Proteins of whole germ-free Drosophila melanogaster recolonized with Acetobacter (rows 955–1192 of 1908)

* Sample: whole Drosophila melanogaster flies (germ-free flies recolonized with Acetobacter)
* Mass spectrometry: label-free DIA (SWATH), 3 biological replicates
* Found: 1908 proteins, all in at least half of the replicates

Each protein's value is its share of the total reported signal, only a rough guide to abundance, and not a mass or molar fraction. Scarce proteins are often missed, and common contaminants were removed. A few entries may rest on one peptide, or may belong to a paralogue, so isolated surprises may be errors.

rank,symbol,accession,description,amount (ppm)
955,RpL35A,Q9VNB9,60S ribosomal protein L35a,67
956,Mal-A6,A1Z7F1,Aamy domain-containing protein,67
957,Galphaq,P23625,G protein alpha q subunit,67
958,Dmel\CG1440,X2JEJ0,Bleomycin hydrolase,67
959,Dmel\CG12289,Q9VTI3,PfkB domain-containing protein,67
960,salt,Q9V9U2,FI19428p1,66
961,BcDNA:RE30174,Q9VZZ6,4HBT domain-containing protein,66
962,Galt,Q9VMA2,Probable galactose-1-phosphate uridylyltransferase,66
963,BomBc2,A1ZB61,"Bomanin bicipital 2, isoform A",65
964,CG117799,Q9VDZ7,Mitochondrial import inner membrane translocase subunit TIM44,65
965,eIF4E1,P48598,Eukaryotic translation initiation factor 4E1,65
966,Dmel\CG43319,A0A0B4K6K5,Seminal fluid protein,65
967,ND-MWFE,A8DYC4,Complex I-MWFE,65
968,EloC,Q7JWD6,Elongin-C,65
969,Dap160,M9ND00,"Dynamin associated protein 160, isoform D",64
970,Rpn2,Q9V3P6,26S proteasome non-ATPase regulatory subunit 1,64
971,Arc1,Q7K1U0,Activity-regulated cytoskeleton associated protein 1,64
972,Dmel\CG9149,Q9W0H6,Acetyl-CoA acetyltransferase 2,64
973,RpL29,Q24154,Large ribosomal subunit protein eL29,64
974,Dmel\CG13220,Q6NP72,GEO09659p1,63
975,Dmel\CG12321,Q9VEC2,Proteasome assembly chaperone 2,63
976,CPT2,Q9VZW7,Carn_acyltransf domain-containing protein,62
977,ND-ACP,Q94519,"Acyl carrier protein, mitochondrial",62
978,Rpt5,Q9V3V6,AAA domain-containing protein,62
979,Df31,O16043,Anon1A4,62
980,Rpt4,Q9W414,AAA domain-containing protein,62
981,Nt5b,Q9VWV5,"5' nucleotidase B, isoform G",62
982,CRMP,Q8IPQ2,Amidohydro-rel domain-containing protein,62
983,CG8306,Q960W6,Putative fatty acyl-CoA reductase CG8306,62
984,Dmel\CG15531,Q9VA93,Fatty acid desaturase domain-containing protein,62
985,if,P12080,Integrin alpha-PS2,62
986,Dmel\CG31784,Q8INZ5,DUF4201 domain-containing protein,62
987,Rop,Q07327,Protein ROP,61
988,Dmel\CG7675,Q9VE80,"Uncharacterized protein, isoform B",61
989,BEST:GH12586,Q9VSX2,SHSP domain-containing protein,61
990,BVR,Q9VH72,NAD(P)-bd_dom domain-containing protein,61
991,Cyp28d1,Q9VMT5,Probable cytochrome P450 28d1,61
992,Alp10,Q9VRM8,Alkaline phosphatase,61
993,c-SPH35,Q9VL01,Peptidase S1 domain-containing protein,61
994,Dmel\CG3534,Q9VEQ0,Xylulose kinase,61
995,Dmel\CG2064,A1Z729,NADP-retinol dehydrogenase,60
996,L2HGDH,Q9VJ28,DAO domain-containing protein,60
997,ATPsynbetaL,Q8T4C4,ATP synthase subunit beta,60
998,Dmel\CG3702,Q9VQX6,LP05054p,60
999,Spp,Q9VPQ7,SD07518p,60
1000,Cmpk,Q9VBI2,UMP-CMP kinase,60
1001,Droj2,Q9VFV9,"DnaJ-like-2, isoform A",60
1002,Mal-A7,A1Z7F2,Aamy domain-containing protein,60
1003,jar,Q01989,Myosin heavy chain 95F,59
1004,DmTOM1,Q9VSZ1,GH05942p,59
1005,eIF4H1,X2JC79,Eukaryotic translation initiation factor 4H,58
1006,Itpr,P29993,"Inositol 1,4,5-trisphosphate receptor",58
1007,Sar1,Q9VD29,small monomeric GTPase,58
1008,Map205,P23226,205 kDa microtubule-associated protein,57
1009,Indy,Q9VVT2,Protein I'm not dead yet,57
1010,Dmel\CG33051,Q86BI8,DNA-directed RNA polymerase III subunit,57
1011,Jheh2,Q7KB18,Epoxide hydrolase,57
1012,Prosbeta6,P40304,Proteasome subunit beta type-1,57
1013,Eip55E,Q7JXZ2,Gamma-cystathionase,57
1014,CLIP-190,Q9VJE5,Restin homolog,57
1015,Dmel\CG1486,Q9VRG8,Pyridoxal-dependent decarboxylase domain-containing protein 1,57
1016,CRAT,Q9VI16,Carn_acyltransf domain-containing protein,57
1017,Sap-r,Q9Y125,BcDNA.GH08312,57
1018,bgm,Q9V3S9,Very long-chain-fatty-acid--CoA ligase bubblegum,57
1019,Ran,Q9VZ23,GTP-binding nuclear protein Ran,57
1020,Cyp9f2,Q9VG82,Probable cytochrome P450 9f2,56
1021,Dmel\CG15141,Q9VJE3,UBR-type domain-containing protein,56
1022,Spg7,Q9W4W8,AAA domain-containing protein,56
1023,Galphao,P16378,G protein alpha o subunit,56
1024,CG31063,Q9VB64,Nudix hydrolase domain-containing protein,56
1025,dod,P54353,Putative peptidyl-prolyl cis-trans isomerase dodo,56
1026,Mitf,C3KGP2,BHLH domain-containing protein,56
1027,bic,Q7KM15,Transcription factor BTF3,56
1028,Mtch,Q9V3Y4,LD43650p,56
1029,Nlp,Q27415,Nucleoplasmin-like protein,56
1030,Dmel\CG14997,Q9VZF6,Pyr_redox_2 domain-containing protein,55
1031,CCT5,Q7KKI0,"Chaperonin containing TCP1 subunit 5, isoform A",55
1032,Dmel\CG5112,Q9VBQ5,Amidase domain-containing protein,55
1033,Spn42Dd,Q7YTY6,Serine protease inhibitor 42Dd,55
1034,Rpn10,P55035,26S proteasome non-ATPase regulatory subunit 4,55
1035,Neurochondrin,Q9VI25,Neurochondrin homolog,54
1036,betaTub56D,Q24560,Tubulin beta-1 chain,54
1037,asrij,Q9W1X9,OCIA domain-containing protein 1,54
1038,Hexo2,Q9W3C4,Beta-N-acetylhexosaminidase,54
1039,Dmel\CG42564,Q9VI17,SCP domain-containing protein,54
1040,TyrRS,Q9VV60,Tyrosine--tRNA ligase,54
1041,TFAM,Q86BR8,"Mitochondrial transcription factor A, isoform B",54
1042,CG9231,Q9VW12,UPF0389 protein CG9231,54
1043,Dmel\CG3788,Q8T8S2,Uridine phosphorylase,54
1044,BcDNA:RH09070,Q9W4U2,RH09070p,54
1045,Pax,Q2PDT4,"Paxillin, isoform F",54
1046,DhpD,Q9VMY9,Guanine deaminase,53
1047,beta'COP,O62621,Coatomer subunit beta',53
1048,Pfrx,Q9VWH7,6-phosphofructo-2-kinase,53
1049,Dmel\CG10550,Q9VBS7,CHK domain-containing protein,53
1050,Dic1,Q9Y166,BcDNA.GH02431,53
1051,Dmel\CG12069,Q9VA47,UT01108p,53
1052,Dmel\CG1371,A1Z843,Nodal modulator 3,52
1053,Egm,Q5U117,"Complex I assembly factor Egm, mitochondrial",52
1054,Cyt-c-d,P04657,Cytochrome c-1,52
1055,AsnRS,Q9V434,Asparagine--tRNA ligase,52
1056,CAH7,Q9VH26,Carbonic anhydrase,52
1057,mRpL19,Q9VHN6,Large ribosomal subunit protein bL19m,52
1058,MsrA,P08761,Peptide methionine sulfoxide reductase,51
1059,CG5171-RC,C9QPE7,Trehalose 6-phosphate phosphatase,51
1060,ThrRS,Q9VKB0,Threonyl-tRNA synthetase,51
1061,Mlc-c,P54357,Myosin-2 essential light chain,51
1062,Cadps,Q9NHE5,Calcium-dependent secretion activator,51
1063,CT30783,Q7JVN6,MFS domain-containing protein,51
1064,Marc,A1Z803,MOSC domain-containing protein,50
1065,rad50,Q9W252,DNA repair protein RAD50,50
1066,Dmel\CG11771,Q9VC06,Peptidase_M3 domain-containing protein,50
1067,sgg,P18431,Protein kinase shaggy,50
1068,Dmel\CG10098,Q9VI64,LD30995p,50
1069,CG3760,Q8MMC4,Protein CDV3 homolog,50
1070,CT30701,Q9VU17,MFS domain-containing protein,50
1071,Dmel\CG9911,Q95TL8,Thioredoxin domain-containing protein,50
1072,GlyRS,Q9VUK8,Glycine--tRNA ligase,50
1073,Tsp42Ed,Q7JWV7,Tetraspanin,50
1074,Mo25,P91891,Protein Mo25,49
1075,eIF3b,Q0E940,Eukaryotic translation initiation factor 3 subunit B,49
1076,HINT1,Q8STA5,HIT domain-containing protein,49
1077,Dmel\CG5973,Q9VM11,CRAL-TRIO domain-containing protein,49
1078,Dmel\CG31195,Q8IN49,MIP05539p,49
1079,scrt,Q9VZK2,Transcriptional repressor scratch 1,48
1080,CG4928,Q9Y115,UNC93-like protein,48
1081,l(1)G0320,Q9W335,Signal sequence receptor subunit alpha,48
1082,CSN3,Q8SYG2,COP9 signalosome complex subunit 3,48
1083,und,Q9VL89,Methionine aminopeptidase 2,48
1084,Gs1l,Q94529,Probable pseudouridine-5'-phosphatase,48
1085,l(2)tid,Q27237,"DnaJ homolog l(2)tid, mitochondrial",48
1086,bb8,Q9VCN3,Glutamate dehydrogenase,48
1087,Calx,A0A0B4K6E2,"Na/Ca-exchange protein, isoform G",48
1088,GstE7,A1ZB72,Glutathione S transferase E7,48
1089,Lnpk,Q7K2N0,Endoplasmic reticulum junction formation protein lunapark,48
1090,Trap1,A1Z6L9,"Heat shock protein 75 kDa, mitochondrial",47
1091,dokb,Q9VU75,RH45712p,47
1092,Fas3,P15278,Fasciclin-3,47
1093,Spn43Ab,A1Z6V5,SERPIN domain-containing protein,47
1094,Dmel\CG30069,A1Z9M5,SAXO downstream of blistered,47
1095,BcDNA:RH54117,A0A0B4K6E6,"Uncharacterized protein, isoform C",47
1096,Gnpda,Q9VMP9,Glucosamine-6-phosphate deaminase,47
1097,Vha36-1,Q9V7D2,V-type proton ATPase subunit D 1,46
1098,CalpA,Q11002,Calpain-A,46
1099,Dmel\CG10514,Q9VBT6,CHK domain-containing protein,46
1100,Rpt3,Q9V405,AAA domain-containing protein,46
1101,AP-2alpha,P91926,AP-2 complex subunit alpha,46
1102,mdcds_23070,A1Z8Z9,Uncharacterized protein,46
1103,Sfp87B,B4ZJA7,GEO13347p1,46
1104,Synd,A0A0B4KH28,"Syndapin, isoform C",46
1105,Dmel\CG5107,Q9VBQ4,GH01257p,46
1106,BEST:GH10831,Q6NMY2,C-type lectin domain-containing protein,46
1107,Stoml2,Q9W1F7,PHB domain-containing protein,46
1108,BEST:GH25016,Q8SYQ4,SVWC domain-containing protein,46
1109,Dmel\CG10126,Q86PF4,GH08978p,46
1110,eIF2beta,P41375,Eukaryotic translation initiation factor 2 subunit 2,46
1111,Dmel\CG7857,Q9VUN9,OTU domain-containing protein,45
1112,CG3107,Q9V9E3,"Presequence protease, mitochondrial",45
1113,Usp14,Q9VKZ8,Ubiquitin carboxyl-terminal hydrolase,45
1114,Dmel\CG43093,A0A0B4K6X5,Uncharacterized protein,45
1115,primo-1,P82890,Low molecular weight phosphotyrosine protein phosphatase 1,45
1116,vnc,Q9VT75,N-acetyltransferase domain-containing protein,45
1117,Pgm2a,A1Z7P1,Phosphoglucomutase 2a,44
1118,Enoph,Q9VN95,Enolase-phosphatase E1,44
1119,Ser,P18168,Protein serrate,44
1120,Hsc70-1,P29843,Heat shock 70 kDa protein cognate 1,44
1121,CG7639,Q9V784,SAM50-like protein CG7639,44
1122,Cds,P56079,"Phosphatidate cytidylyltransferase, photoreceptor-specific",44
1123,Snap24,Q9VH76,Synaptosomal-associated protein,44
1124,Taf7,Q9VHY5,Transcription initiation factor TFIID subunit 7,44
1125,ND-15,Q7K1C0,Complex I-15 kDa,43
1126,Ugt35C1,Q9VGT8,UDP-glucuronosyltransferase,43
1127,Dmel\CG18135,Q86BI9,"Uncharacterized protein, isoform D",43
1128,Acat1,Q9W3N9,"Acetyl-CoA acetyltransferase 1, isoform A",43
1129,mei-41,Q9VXG8,Serine/threonine-protein kinase ATR,43
1130,Dmel\CG10237,Q9VIW5,CRAL-TRIO domain-containing protein,42
1131,eIF3i,O02195,Eukaryotic translation initiation factor 3 subunit I,42
1132,Dmel\CG6983,Q9VSK4,Adipose-secreted signaling protein,42
1133,par-1,A1ZBL9,Non-specific serine/threonine protein kinase,42
1134,ABCB7,Q9W0C5,"ATP binding cassette subfamily B member 7, isoform A",42
1135,Tango1,Q9VMA7,Transport and Golgi organization protein 1,42
1136,Tsf2,Q9VTZ5,Transferrin 2,42
1137,vib,A0A0B4KGG5,"Vibrator, isoform B",41
1138,BEST:LD29996,Q9VNA3,GH21273p,41
1139,cd,Q9VCW2,Cardinal,41
1140,hebe,Q7K568,GH10642p,41
1141,Dmel\CG2663,Q8I099,CRAL-TRIO domain-containing protein,41
1142,Dmel\CG6910,Q9VTU9,Inositol oxygenase,41
1143,ova,Q9VL20,Nrf1_DNA-bind domain-containing protein,41
1144,REG,Q9V3P3,LD45860p,41
1145,Mpi,Q9VH77,Mannose-6-phosphate isomerase,40
1146,Myo61F,Q23979,Unconventional myosin IC,40
1147,Vap33,Q9W4N8,MSP domain-containing protein,40
1148,CtsF,Q9VN93,Cathepsin F,40
1149,eIF4B,Q7PLL3,RRM domain-containing protein,40
1150,Spase22-23,Q9VCA9,Signal peptidase complex subunit 3,40
1151,l(2)efl,P82147,Protein lethal(2)essential for life,40
1152,Tspo,Q9VPR1,GH02075p,40
1153,Graf,X2JDY8,Rho GTPase-activating protein Graf,40
1154,Lon,Q7KUT2,"Lon protease homolog, mitochondrial",39
1155,CCT6,Q9VXQ5,Chaperonin containing TCP1 subunit 6,39
1156,CysRS,Q7KN90,"Cysteine--tRNA ligase, cytoplasmic",39
1157,faf,P55824,Probable ubiquitin carboxyl-terminal hydrolase FAF,39
1158,EMC1,Q9VHY6,ER membrane protein complex subunit 1,39
1159,Mal-B2,A0A4P1SA55,Aamy domain-containing protein,39
1160,Opa1,A1Z9N0,"Dynamin-like 120 kDa protein, form S1",39
1161,Myo31DF,Q23978,Unconventional myosin ID,39
1162,Rpn11,Q9V3H2,26S proteasome non-ATPase regulatory subunit 14,39
1163,clu,A1ZAB5,Protein clueless,39
1164,gammaCOP,Q8I0G5,Coatomer subunit gamma,39
1165,Obp56a,Q9V8Y2,General odorant-binding protein 56a,39
1166,HDAC6,M9PJN5,UBP-type domain-containing protein,39
1167,Dlic,Q9VZ20,Dynein light intermediate chain,39
1168,CIAPIN1,Q9V3Y2,Anamorsin homolog,39
1169,su(sable),P22293,Protein suppressor of sable,38
1170,Non2,Q9VZY0,SWIB domain-containing protein,38
1171,Dmel\CG12766,Q9VZK8,Aldo_ket_red domain-containing protein,38
1172,BG:DS01759.2,Q9V3Y7,"Uncharacterized protein, isoform A",38
1173,Fpps,Q7KN61,Farnesyl pyrophosphate synthase,38
1174,FBXL8,Q9VAZ0,F-box domain-containing protein,38
1175,ALiX,Q9VB05,BRO1 domain-containing protein,38
1176,Tg,Q9VLU2,TGc domain-containing protein,37
1177,Ank2,M9MRX4,"Ankyrin 2, isoform U",37
1178,Taldo,Q9W1G0,Probable transaldolase,37
1179,Ugt302C1,Q9VGT3,GM04645p,37
1180,wbl,O44342,Protein windbeutel,37
1181,Sfp24Bb,B4ZJ91,BPTI/Kunitz inhibitor domain-containing protein,37
1182,Hmt-1,Q9VF20,Heavy metal tolerance factor 1,37
1183,ValRS,A0A0B4KF06,Valyl-tRNA synthetase,37
1184,Dmel\CG10151,B7YZH1,FI20143p1,37
1185,Pcyt1,Q7K4C7,CTP_transf_like domain-containing protein,37
1186,crim,Q9VTM6,UPAR/Ly6 domain-containing protein crim,37
1187,Usp5,Q9VZU7,Ubiquitin carboxyl-terminal hydrolase,37
1188,Pgls,Q9VZ64,Probable 6-phosphogluconolactonase,37
1189,Ca-alpha1D,Q24270,Voltage-dependent calcium channel type D subunit alpha-1,37
1190,CG5790,Q9VJ90,non-specific serine/threonine protein kinase,37
1191,fray,A0A126GUV7,Non-specific serine/threonine protein kinase,36
1192,D1,P22058,Chromosomal protein D1,36